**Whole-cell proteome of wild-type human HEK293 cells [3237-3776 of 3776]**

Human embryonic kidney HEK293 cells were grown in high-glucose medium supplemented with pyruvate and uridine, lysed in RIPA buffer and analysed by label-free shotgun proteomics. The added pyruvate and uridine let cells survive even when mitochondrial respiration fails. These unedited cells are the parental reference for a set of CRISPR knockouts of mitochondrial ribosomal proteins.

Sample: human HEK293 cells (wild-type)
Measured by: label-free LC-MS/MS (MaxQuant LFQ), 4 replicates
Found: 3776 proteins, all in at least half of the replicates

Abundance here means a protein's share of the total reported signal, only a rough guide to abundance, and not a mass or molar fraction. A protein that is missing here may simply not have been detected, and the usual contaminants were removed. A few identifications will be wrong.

| rank | symbol | abundance (ppm) |
| --- | --- | --- |
| 3237 | PTP4A2/PTP4A1 | 8.9 |
| 3238 | ZNF593 | 8.8 |
| 3239 | SETDB1 | 8.8 |
| 3240 | NABP2/NABP1 | 8.8 |
| 3241 | COIL | 8.8 |
| 3242 | STIM2 | 8.8 |
| 3243 | EHHADH | 8.7 |
| 3244 | HAUS5 | 8.7 |
| 3245 | PHC2 | 8.7 |
| 3246 | NUB1 | 8.7 |
| 3247 | TAF6 | 8.7 |
| 3248 | GID8 | 8.7 |
| 3249 | HECA | 8.7 |
| 3250 | OTULIN | 8.6 |
| 3251 | GEMIN2 | 8.6 |
| 3252 | NCSTN | 8.6 |
| 3253 | LUZP1 | 8.6 |
| 3254 | POU2F1 | 8.6 |
| 3255 | GINS1 | 8.6 |
| 3256 | SELENOO | 8.6 |
| 3257 | CHCHD6 | 8.6 |
| 3258 | MAP3K7 | 8.6 |
| 3259 | ZC3H7B | 8.5 |
| 3260 | KMT2D | 8.5 |
| 3261 | HMCES | 8.5 |
| 3262 | CACTIN | 8.5 |
| 3263 | LSM14B | 8.5 |
| 3264 | HOMER1 | 8.5 |
| 3265 | PARD3 | 8.5 |
| 3266 | SMG5 | 8.4 |
| 3267 | COMMD2 | 8.4 |
| 3268 | SNAP23 | 8.4 |
| 3269 | SPAG7 | 8.4 |
| 3270 | YIPF5 | 8.4 |
| 3271 | DDX31 | 8.3 |
| 3272 | UNC119B | 8.3 |
| 3273 | DAXX | 8.3 |
| 3274 | PDP1 | 8.3 |
| 3275 | TRABD | 8.3 |
| 3276 | PIP4P1 | 8.3 |
| 3277 | SRSF12 | 8.3 |
| 3278 | MED16 | 8.3 |
| 3279 | PRKAR2B | 8.3 |
| 3280 | CRELD2 | 8.3 |
| 3281 | ALAD | 8.3 |
| 3282 | KMT2A | 8.2 |
| 3283 | PARD6B | 8.2 |
| 3284 | TSEN34 | 8.2 |
| 3285 | LGALS3 | 8.2 |
| 3286 | CHUK | 8.2 |
| 3287 | PIK3C3 | 8.2 |
| 3288 | MAPKAPK2/MAPKAPK3 | 8.2 |
| 3289 | PLCB3 | 8.2 |
| 3290 | LNPEP | 8.2 |
| 3291 | GTF2E1 | 8.1 |
| 3292 | GOPC | 8.1 |
| 3293 | CUSTOS | 8.1 |
| 3294 | TIPIN | 8.1 |
| 3295 | ARHGAP35 | 8.1 |
| 3296 | DHX33 | 8 |
| 3297 | PEX11B | 8 |
| 3298 | STX18 | 8 |
| 3299 | EGLN1 | 8 |
| 3300 | TRIO | 8 |
| 3301 | RAD23A | 7.9 |
| 3302 | RFX1/RFX3 | 7.9 |
| 3303 | ZGPAT | 7.9 |
| 3304 | ABCF3 | 7.9 |
| 3305 | CEP131 | 7.9 |
| 3306 | SPINDOC | 7.9 |
| 3307 | ENDOD1 | 7.9 |
| 3308 | ARHGAP1 | 7.9 |
| 3309 | PXN | 7.8 |
| 3310 | ERCC3 | 7.8 |
| 3311 | ASB6 | 7.8 |
| 3312 | AGPAT2 | 7.8 |
| 3313 | DNAJB12 | 7.8 |
| 3314 | EDRF1 | 7.8 |
| 3315 | CD109 | 7.8 |
| 3316 | WASHC4 | 7.8 |
| 3317 | OSTF1 | 7.8 |
| 3318 | CHMP7 | 7.7 |
| 3319 | FAR1 | 7.7 |
| 3320 | HSDL1 | 7.7 |
| 3321 | ZC3H7A | 7.7 |
| 3322 | TSPAN6 | 7.7 |
| 3323 | ZNF384 | 7.7 |
| 3324 | ARHGAP17 | 7.7 |
| 3325 | LMCD1 | 7.7 |
| 3326 | KDM3A | 7.7 |
| 3327 | GM2A | 7.6 |
| 3328 | RBM5 | 7.6 |
| 3329 | GCC2 | 7.6 |
| 3330 | SCML2 | 7.6 |
| 3331 | VAV2 | 7.6 |
| 3332 | FHL3 | 7.6 |
| 3333 | CERT1 | 7.5 |
| 3334 | NXT1/NXT2 | 7.5 |
| 3335 | SKP2 | 7.5 |
| 3336 | USP36 | 7.5 |
| 3337 | LIMD1 | 7.5 |
| 3338 | IBA57 | 7.5 |
| 3339 | PJA2 | 7.5 |
| 3340 | CTU2 | 7.5 |
| 3341 | MEAF6 | 7.5 |
| 3342 | CASC3 | 7.5 |
| 3343 | SNF8 | 7.5 |
| 3344 | RWDD4 | 7.4 |
| 3345 | COG6 | 7.4 |
| 3346 | MRPS11 | 7.4 |
| 3347 | PLD3 | 7.4 |
| 3348 | RRAGC/RRAGD | 7.4 |
| 3349 | SDE2 | 7.3 |
| 3350 | RP2 | 7.3 |
| 3351 | ALG2 | 7.3 |
| 3352 | HAX1 | 7.3 |
| 3353 | EHMT2 | 7.3 |
| 3354 | NOL8 | 7.3 |
| 3355 | ORC4 | 7.2 |
| 3356 | LSS | 7.2 |
| 3357 | DUSP9 | 7.2 |
| 3358 | ATF1 | 7.2 |
| 3359 | RNF7 | 7.2 |
| 3360 | RFT1 | 7.2 |
| 3361 | ORC2 | 7.2 |
| 3362 | HDDC3 | 7.2 |
| 3363 | ARRB2 | 7.2 |
| 3364 | POLR3D | 7.2 |
| 3365 | DCAKD | 7.2 |
| 3366 | SDHD | 7.2 |
| 3367 | RIOX2 | 7.2 |
| 3368 | RABEP2 | 7.2 |
| 3369 | DHRS7B | 7.2 |
| 3370 | PDXP | 7.2 |
| 3371 | C8orf82 | 7.1 |
| 3372 | SLU7 | 7.1 |
| 3373 | SLAIN2 | 7.1 |
| 3374 | DCTD | 7.1 |
| 3375 | PRKAA2 | 7.1 |
| 3376 | SQLE | 7.1 |
| 3377 | SGF29 | 7.1 |
| 3378 | PI4KA | 7.1 |
| 3379 | POLR1D | 7.1 |
| 3380 | SNTB1 | 7 |
| 3381 | ENPP4 | 7 |
| 3382 | ERCC6 | 7 |
| 3383 | DNAJC21 | 7 |
| 3384 | MTRR | 7 |
| 3385 | FNBP1 | 7 |
| 3386 | ERCC6L | 7 |
| 3387 | TERF2 | 6.9 |
| 3388 | RAVER2 | 6.9 |
| 3389 | ARHGEF18 | 6.9 |
| 3390 | SPC25 | 6.9 |
| 3391 | GFER | 6.9 |
| 3392 | SUGP1 | 6.9 |
| 3393 | CHTF18 | 6.9 |
| 3394 | GATB | 6.9 |
| 3395 | TRIM32 | 6.9 |
| 3396 | RANBP10 | 6.9 |
| 3397 | TNPO2 | 6.8 |
| 3398 | EFNB1 | 6.8 |
| 3399 | NOM1 | 6.8 |
| 3400 | NOPCHAP1 | 6.8 |
| 3401 | RBMXL1 | 6.8 |
| 3402 | NISCH | 6.8 |
| 3403 | STOM | 6.8 |
| 3404 | RCC1L | 6.8 |
| 3405 | HAUS3 | 6.8 |
| 3406 | SLC25A32 | 6.8 |
| 3407 | DDB2 | 6.8 |
| 3408 | LYN | 6.7 |
| 3409 | TTC38 | 6.7 |
| 3410 | FNBP4 | 6.7 |
| 3411 | FLAD1 | 6.7 |
| 3412 | MED25 | 6.7 |
| 3413 | ZNF280C | 6.7 |
| 3414 | WDR89 | 6.7 |
| 3415 | ABHD14B | 6.7 |
| 3416 | KIDINS220 | 6.7 |
| 3417 | MAP7D2 | 6.6 |
| 3418 | TXLNG | 6.6 |
| 3419 | IMP4 | 6.6 |
| 3420 | SVIL | 6.6 |
| 3421 | SSNA1 | 6.6 |
| 3422 | GRPEL2 | 6.6 |
| 3423 | ATF7IP | 6.6 |
| 3424 | TRAF6 | 6.6 |
| 3425 | PRKAR1B | 6.6 |
| 3426 | BCL2L13 | 6.6 |
| 3427 | NBAS | 6.6 |
| 3428 | PNPLA6 | 6.5 |
| 3429 | GPC4 | 6.5 |
| 3430 | USP13 | 6.5 |
| 3431 | MTARC1 | 6.5 |
| 3432 | TMED1 | 6.5 |
| 3433 | ASPSCR1 | 6.5 |
| 3434 | MVB12A | 6.4 |
| 3435 | NEK7 | 6.4 |
| 3436 | LONP2 | 6.4 |
| 3437 | SLC29A1 | 6.4 |
| 3438 | WDFY1 | 6.4 |
| 3439 | ACP2 | 6.4 |
| 3440 | INTS11 | 6.4 |
| 3441 | HEXA | 6.3 |
| 3442 | TAOK1 | 6.3 |
| 3443 | PTCD1 | 6.3 |
| 3444 | ZFYVE16 | 6.3 |
| 3445 | BOD1L1 | 6.3 |
| 3446 | BTN2A1 | 6.3 |
| 3447 | TMEM201 | 6.3 |
| 3448 | BPNT2 | 6.3 |
| 3449 | VPS36 | 6.3 |
| 3450 | TRMT61A | 6.2 |
| 3451 | PI4KB | 6.2 |
| 3452 | SMARCD1 | 6.2 |
| 3453 | KIF5C/KIF5A | 6.2 |
| 3454 | RANBP6 | 6.2 |
| 3455 | DVL2 | 6.2 |
| 3456 | RBM45 | 6.2 |
| 3457 | RTN1 | 6.1 |
| 3458 | PPCS | 6.1 |
| 3459 | MFSD10 | 6.1 |
| 3460 | INTS6 | 6.1 |
| 3461 | C12orf57 | 6.1 |
| 3462 | TYSND1 | 6.1 |
| 3463 | POP4 | 6.1 |
| 3464 | TMED2 | 6.1 |
| 3465 | SCRN3 | 6.1 |
| 3466 | ARMC8 | 6 |
| 3467 | TSPYL1 | 6 |
| 3468 | PPM1B/PPM1A | 6 |
| 3469 | VPS51 | 6 |
| 3470 | UBE4B | 6 |
| 3471 | SPTY2D1 | 6 |
| 3472 | YIPF2 | 6 |
| 3473 | TMEM14C | 6 |
| 3474 | GPAA1 | 6 |
| 3475 | CASP7 | 6 |
| 3476 | RINT1 | 6 |
| 3477 | PTOV1 | 6 |
| 3478 | PPFIBP1 | 5.9 |
| 3479 | RPP14 | 5.9 |
| 3480 | SP3 | 5.9 |
| 3481 | MAX | 5.9 |
| 3482 | ERAL1 | 5.9 |
| 3483 | DPP9 | 5.9 |
| 3484 | TRAPPC11 | 5.8 |
| 3485 | PITPNA | 5.8 |
| 3486 | CENPM | 5.8 |
| 3487 | GTF2H2C/GTF2H2 | 5.8 |
| 3488 | TRMT2A | 5.8 |
| 3489 | PODXL | 5.8 |
| 3490 | AP1S2 | 5.8 |
| 3491 | CHRAC1 | 5.8 |
| 3492 | DCK | 5.8 |
| 3493 | UBL4A | 5.8 |
| 3494 | NR2C2AP | 5.8 |
| 3495 | ITCH | 5.7 |
| 3496 | XXYLT1 | 5.7 |
| 3497 | MORC2 | 5.7 |
| 3498 | UBE4A | 5.7 |
| 3499 | ASRGL1 | 5.7 |
| 3500 | TJP2 | 5.7 |
| 3501 | OXR1 | 5.7 |
| 3502 | CD63 | 5.7 |
| 3503 | ERBIN | 5.7 |
| 3504 | L2HGDH | 5.7 |
| 3505 | OSGEP | 5.6 |
| 3506 | ZNF595 | 5.6 |
| 3507 | CHMP4A | 5.6 |
| 3508 | POLE | 5.6 |
| 3509 | HERC5 | 5.6 |
| 3510 | NEDD1 | 5.6 |
| 3511 | NAPG | 5.5 |
| 3512 | NCAPH2 | 5.5 |
| 3513 | CHMP1A | 5.5 |
| 3514 | LAMTOR4 | 5.5 |
| 3515 | EP400 | 5.5 |
| 3516 | RTL8C/RTL8B | 5.5 |
| 3517 | PCCB | 5.5 |
| 3518 | RAB12 | 5.5 |
| 3519 | COA3 | 5.5 |
| 3520 | RSRC2 | 5.5 |
| 3521 | KCMF1 | 5.4 |
| 3522 | CRBN | 5.4 |
| 3523 | NEDD4L | 5.4 |
| 3524 | MED18 | 5.4 |
| 3525 | SLC2A3/SLC2A14 | 5.4 |
| 3526 | PTPN13 | 5.4 |
| 3527 | MORF4L2 | 5.4 |
| 3528 | SAP130 | 5.4 |
| 3529 | ELMO2 | 5.4 |
| 3530 | ETNK1 | 5.4 |
| 3531 | MTFP1 | 5.3 |
| 3532 | TP53BP2 | 5.3 |
| 3533 | TTI1 | 5.3 |
| 3534 | DOCK1 | 5.3 |
| 3535 | HDGFL3 | 5.3 |
| 3536 | MED29 | 5.3 |
| 3537 | MYADM | 5.3 |
| 3538 | TARBP1 | 5.3 |
| 3539 | ZNF687 | 5.3 |
| 3540 | RPP25L | 5.3 |
| 3541 | C2orf49 | 5.3 |
| 3542 | NR3C1 | 5.3 |
| 3543 | AVEN | 5.2 |
| 3544 | SCFD2 | 5.2 |
| 3545 | GTSE1 | 5.2 |
| 3546 | MRPS24 | 5.2 |
| 3547 | PURB | 5.2 |
| 3548 | RABEP1 | 5.2 |
| 3549 | MBD1 | 5.1 |
| 3550 | ZNF330 | 5.1 |
| 3551 | COA6 | 5.1 |
| 3552 | CDC45 | 5.1 |
| 3553 | ITPR2 | 5.1 |
| 3554 | RPTOR | 5 |
| 3555 | HELZ | 5 |
| 3556 | GOLGA7 | 5 |
| 3557 | C17orf75 | 4.9 |
| 3558 | HPS6 | 4.9 |
| 3559 | COG2 | 4.9 |
| 3560 | METTL2B | 4.9 |
| 3561 | HUS1 | 4.9 |
| 3562 | IQCB1 | 4.9 |
| 3563 | BCR | 4.9 |
| 3564 | SMC1B | 4.9 |
| 3565 | TIMM10 | 4.8 |
| 3566 | RETREG3 | 4.8 |
| 3567 | NIT1 | 4.8 |
| 3568 | TBC1D9B | 4.8 |
| 3569 | DDX51 | 4.8 |
| 3570 | SMARCA1 | 4.8 |
| 3571 | VPS26C | 4.8 |
| 3572 | GNE | 4.8 |
| 3573 | CHD8 | 4.8 |
| 3574 | CRIP2 | 4.8 |
| 3575 | PPIL2 | 4.7 |
| 3576 | ERGIC2 | 4.7 |
| 3577 | RNF14 | 4.7 |
| 3578 | FN3K | 4.7 |
| 3579 | MLLT11 | 4.7 |
| 3580 | RABGAP1 | 4.7 |
| 3581 | FARP1 | 4.7 |
| 3582 | CAND2 | 4.7 |
| 3583 | CA8 | 4.6 |
| 3584 | RRP36 | 4.6 |
| 3585 | EIF2D | 4.6 |
| 3586 | CAMSAP1 | 4.6 |
| 3587 | SH3PXD2B | 4.6 |
| 3588 | ARID3A | 4.6 |
| 3589 | RSBN1L | 4.6 |
| 3590 | EGFR | 4.6 |
| 3591 | MED12 | 4.5 |
| 3592 | ERCC4 | 4.5 |
| 3593 | MEN1 | 4.5 |
| 3594 | SLC44A1 | 4.4 |
| 3595 | RPUSD2 | 4.4 |
| 3596 | STK3 | 4.4 |
| 3597 | TIMM29 | 4.3 |
| 3598 | MPZL1 | 4.3 |
| 3599 | ORC6 | 4.3 |
| 3600 | AMFR | 4.2 |
| 3601 | PNISR | 4.2 |
| 3602 | CENPH | 4.2 |
| 3603 | GGPS1 | 4.2 |
| 3604 | CUL7 | 4.2 |
| 3605 | ECT2 | 4.2 |
| 3606 | EP300 | 4.2 |
| 3607 | CARS2 | 4.2 |
| 3608 | TATDN1 | 4.1 |
| 3609 | TAF5 | 4.1 |
| 3610 | USP4 | 4.1 |
| 3611 | METTL15 | 4.1 |
| 3612 | MRPL35 | 4.1 |
| 3613 | PLPBP | 4.1 |
| 3614 | IGF1R | 4.1 |
| 3615 | PML | 4.1 |
| 3616 | RABGGTA | 4.1 |
| 3617 | BRD9 | 4 |
| 3618 | CDK5RAP1 | 4 |
| 3619 | FASTKD5 | 4 |
| 3620 | YEATS2 | 4 |
| 3621 | ZNHIT2 | 4 |
| 3622 | KCTD15 | 4 |
| 3623 | TSR3 | 4 |
| 3624 | GPN1 | 4 |
| 3625 | GIT2 | 3.9 |
| 3626 | CDK7/DCLK3 | 3.9 |
| 3627 | PCCA | 3.9 |
| 3628 | RXRA/RXRB | 3.9 |
| 3629 | NSMCE3 | 3.8 |
| 3630 | CSNK1D | 3.8 |
| 3631 | TMOD1 | 3.7 |
| 3632 | LRP1 | 3.7 |
| 3633 | INPPL1 | 3.7 |
| 3634 | MAP7 | 3.7 |
| 3635 | STRIP1 | 3.7 |
| 3636 | OSBPL2 | 3.7 |
| 3637 | CEP43 | 3.7 |
| 3638 | USF2 | 3.7 |
| 3639 | CCDC93 | 3.7 |
| 3640 | TCF20 | 3.7 |
| 3641 | RALBP1 | 3.7 |
| 3642 | MIA2 | 3.7 |
| 3643 | RBM33 | 3.7 |
| 3644 | MLST8 | 3.7 |
| 3645 | TRMU | 3.7 |
| 3646 | RBM6 | 3.6 |
| 3647 | CDC20 | 3.6 |
| 3648 | FBXO21 | 3.6 |
| 3649 | TARBP2 | 3.6 |
| 3650 | GPC1 | 3.6 |
| 3651 | PSMG3 | 3.6 |
| 3652 | ING5 | 3.5 |
| 3653 | HINT3 | 3.5 |
| 3654 | MYO9B | 3.4 |
| 3655 | MTR | 3.4 |
| 3656 | NUP42 | 3.4 |
| 3657 | SEPTIN6 | 3.4 |
| 3658 | DHTKD1 | 3.4 |
| 3659 | EIF1AD | 3.4 |
| 3660 | RFK | 3.4 |
| 3661 | RAF1 | 3.3 |
| 3662 | ATP2B4 | 3.3 |
| 3663 | DENND6A | 3.2 |
| 3664 | OTUD4 | 3.2 |
| 3665 | COQ5 | 3.2 |
| 3666 | SNAPIN | 3.2 |
| 3667 | FAHD2A/FAHD2B | 3.2 |
| 3668 | DHX57 | 3.2 |
| 3669 | SPATS2 | 3.1 |
| 3670 | UBR2 | 3 |
| 3671 | KLHL9/KLHL13 | 3 |
| 3672 | TPBG | 3 |
| 3673 | BSDC1 | 3 |
| 3674 | PALM2AKAP2 | 3 |
| 3675 | NSMCE2 | 3 |
| 3676 | INTS12 | 3 |
| 3677 | EPB41L5 | 3 |
| 3678 | WLS | 3 |
| 3679 | PTTG2/PTTG1 | 3 |
| 3680 | PSTPIP2 | 2.9 |
| 3681 | EYA3 | 2.9 |
| 3682 | SMAD2 | 2.9 |
| 3683 | RWDD1 | 2.9 |
| 3684 | TAB2 | 2.8 |
| 3685 | UBE2E2/UBE2E3 | 2.8 |
| 3686 | SMAD1 | 2.8 |
| 3687 | LRRC8C | 2.8 |
| 3688 | RB1CC1 | 2.7 |
| 3689 | NAGA | 2.7 |
| 3690 | YBEY | 2.7 |
| 3691 | FOXP4 | 2.7 |
| 3692 | NHEJ1 | 2.7 |
| 3693 | NSMCE1 | 2.7 |
| 3694 | SDR39U1 | 2.7 |
| 3695 | CCNY | 2.6 |
| 3696 | ZFAND5 | 2.6 |
| 3697 | GPAT3 | 2.6 |
| 3698 | PDE6D | 2.6 |
| 3699 | MIOS | 2.6 |
| 3700 | MAP3K20 | 2.6 |
| 3701 | INTS4 | 2.6 |
| 3702 | NEMP1 | 2.5 |
| 3703 | PANX1 | 2.5 |
| 3704 | PCK2 | 2.5 |
| 3705 | APOBEC3B | 2.5 |
| 3706 | GDPD1 | 2.5 |
| 3707 | CD151 | 2.5 |
| 3708 | EXOC6B | 2.5 |
| 3709 | ACBD6 | 2.4 |
| 3710 | PIAS2 | 2.4 |
| 3711 | CDC42BPA | 2.4 |
| 3712 | NSRP1 | 2.4 |
| 3713 | MTERF3 | 2.3 |
| 3714 | MED22 | 2.3 |
| 3715 | SPECC1 | 2.3 |
| 3716 | ATG4B | 2.3 |
| 3717 | LAMB1 | 2.3 |
| 3718 | ARF6 | 2.3 |
| 3719 | ESRRA/ESRRB | 2.2 |
| 3720 | GRK2 | 2.2 |
| 3721 | PRKCD | 2.2 |
| 3722 | NUBPL | 2.2 |
| 3723 | FOXRED2 | 2.2 |
| 3724 | SLC39A10 | 2.2 |
| 3725 | PHF8 | 2.2 |
| 3726 | DDA1 | 2.2 |
| 3727 | ARMCX3 | 2.1 |
| 3728 | VPS53 | 2.1 |
| 3729 | ZNG1A/ZNG1B/ZNG1E/… | 2.1 |
| 3730 | ARMC10 | 2.1 |
| 3731 | CBX2 | 2.1 |
| 3732 | BUB1B | 2.1 |
| 3733 | OVCA2 | 2.1 |
| 3734 | DIAPH2 | 2 |
| 3735 | FUNDC2 | 2 |
| 3736 | TAPBP | 2 |
| 3737 | MRPS6 | 2 |
| 3738 | ZFAND6 | 1.9 |
| 3739 | ZWILCH | 1.9 |
| 3740 | TDP2 | 1.9 |
| 3741 | URI1 | 1.9 |
| 3742 | ARIH2 | 1.8 |
| 3743 | PLSCR1 | 1.8 |
| 3744 | ENPP1 | 1.8 |
| 3745 | RAB2B | 1.8 |
| 3746 | RLIG1 | 1.8 |
| 3747 | MICAL3/MICAL2 | 1.7 |
| 3748 | SRSF8 | 1.7 |
| 3749 | HOMER2 | 1.7 |
| 3750 | THAP11 | 1.6 |
| 3751 | RMND5A | 1.6 |
| 3752 | TST | 1.6 |
| 3753 | MPP7 | 1.6 |
| 3754 | YJU2 | 1.6 |
| 3755 | KIAA2013 | 1.5 |
| 3756 | P3H3 | 1.4 |
| 3757 | COG3 | 1.4 |
| 3758 | TUT4 | 1.4 |
| 3759 | SRA1 | 1.4 |
| 3760 | MRC2 | 1.4 |
| 3761 | TGOLN2 | 1.3 |
| 3762 | ESPL1 | 1.3 |
| 3763 | KIF18B | 1.3 |
| 3764 | CCDC59 | 1.3 |
| 3765 | KIF20B | 1.3 |
| 3766 | ATP11C | 1.3 |
| 3767 | PIBF1 | 1.2 |
| 3768 | NR2F2/NR2F1 | 1.2 |
| 3769 | FAM120B | 1.1 |
| 3770 | WDR48 | 1 |
| 3771 | MKRN2 | 1 |
| 3772 | APOL2 | 0.96 |
| 3773 | TTC17 | 0.95 |
| 3774 | METTL1 | 0.87 |
| 3775 | IFRD1 | 0.86 |
| 3776 | CTDSPL2 | 0.79 |